# Rattus norvegicus Interleukin-6 receptor subunit beta (Il6st)

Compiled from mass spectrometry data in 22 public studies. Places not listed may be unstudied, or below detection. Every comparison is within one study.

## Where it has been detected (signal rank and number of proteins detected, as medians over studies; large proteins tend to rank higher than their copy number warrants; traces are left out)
ependymal cells [rank 610 of 1100 (1 study)]
cardiac fibroblasts [rank 1600 of 2800 (1 study)]
bone marrow mesenchymal stromal cells [rank 2700 of 7300 (1 study)]
glomerulus [rank 2900 of 6200 (1 study)]
spinal cord [rank 2900 of 6000 (2 studies, 2600 to 3200)]
lung [rank 3400 of 7600 (2 studies, 3300 to 3400)]
neurointermediate lobe of pituitary [rank 3400 of 7400 (2 studies, 3300 to 3600)]
frontal cortex [rank 3500 of 6700 (1 study)]
cultured neuronal cells [rank 3400 of 6300 (1 study)]
cardiomyocytes [rank 3100 of 4700 (2 studies, 2600 to 3600)]
INS-1E cells [rank 4900 of 10000 (1 study)]
heart [rank 4000 of 6500 (2 studies, 3800 to 4300)]
hippocampus [rank 5000 of 8500 (2 studies, 4900 to 5100)]

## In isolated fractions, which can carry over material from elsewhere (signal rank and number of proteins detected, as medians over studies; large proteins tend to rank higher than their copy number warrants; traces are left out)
L6 myoblasts, membranes [rank 710 of 6200 (1 study)]

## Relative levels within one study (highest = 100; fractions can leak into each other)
fractions of INS-1E cells: membranes 100, whole 62, nucleus 55, cytoplasm 38

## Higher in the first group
6 h after oleic acid vs before treatment [lung tissue of rats]: 1.6x (n=3)
Fbxw7 siRNA knockdown vs non-targeting control siRNA [rat primary oligodendrocyte precursor cells differentiated into oligodendrocytes in culture for 72 h after siRNA electroporation]: 1.3x (n=5)

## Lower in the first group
thapsigargin 200 nM (4 h) vs untreated [rat INS-1E insulinoma cells]: 2.1x (n=2)
thapsigargin 200 nM (16 h) vs untreated [rat INS-1E insulinoma cells]: 2x (n=2)
thapsigargin 200 nM (24 h) vs untreated [rat INS-1E insulinoma cells]: 1.9x (n=2)

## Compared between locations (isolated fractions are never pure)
cardiac fibroblasts vs cardiomyocytes [Rattus norvegicus]: 2.9x higher (n=3)
cytoplasm vs total lysate [Rattus norvegicus INS-1E cells]: 2.1x lower (n=3)
tubules vs glomeruli, after ex vivo perifusion [Rattus norvegicus]: 5.6x lower (n=3)